# tag-151 (Pre-rRNA-processing protein TSR1 homolog) in Caenorhabditis elegans

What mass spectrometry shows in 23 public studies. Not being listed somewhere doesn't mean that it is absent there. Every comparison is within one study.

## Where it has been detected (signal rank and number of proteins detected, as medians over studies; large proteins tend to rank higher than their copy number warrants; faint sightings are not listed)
• gonad; no. 300 of 2500 (1 study)
• young adult; no. 990 of 5200 (2 studies, 570 to 1400)
• whole animal; no. 1000 of 5000 (3 studies, 920 to 1300)
• larva; no. 970 of 3300 (1 study)
• L4 larva; no. 1500 of 6000 (1 study)
• embryo; no. 960 of 1900 (1 study)
• whole body; no. 1700 of 5200 (6 studies, 500 to 2500)
• whole organism; no. 1700 of 4500 (5 studies, 1100 to 2300)
• gravid adult; no. 1600 of 3400 (1 study)
• adult worm; no. 1400 of 2100 (1 study)
• dauer larva; no. 2000 of 3100 (1 study)

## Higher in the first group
• L3 larvae (exiting dauer) vs dauer larvae — whole daf-2(e1370) mutant Caenorhabditis elegans larvae — 6.3-fold (n=3)
• ncl-1 RNAi vs control RNAi at adult day 6 — whole adult Caenorhabditis elegans worms fed E. coli HT115 — 1.7-fold (n=5)
• ncl-1 RNAi vs control RNAi at adult day 12 — whole adult Caenorhabditis elegans worms fed E. coli HT115 — 1.7-fold (n=5)

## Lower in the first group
• added Hsp17 vs no added chaperone — soluble fraction of lysate from non-synchronized hsp-17 deletion Caenorhabditis elegans heated at 37 °C — 1.6-fold (n=4)
• day 5 vs day 1 of adulthood, wild type — whole adult C. elegans worms — 1.6-fold (n=4)
• day 15 vs day 1 of adulthood, wild type — whole adult C. elegans worms — 1.5-fold (n=4)
• adult day 12 vs adult day 2, both control RNAi — whole adult Caenorhabditis elegans worms fed E. coli HT115 — 2.2-fold (n=5)

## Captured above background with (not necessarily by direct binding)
• SUTU-7::TurboID pull-down vs rab-3 promoter TurboID control pull-down — streptavidin pull-downs from whole-worm lysates of Caenorhabditis elegans — 5.7-fold (n=3)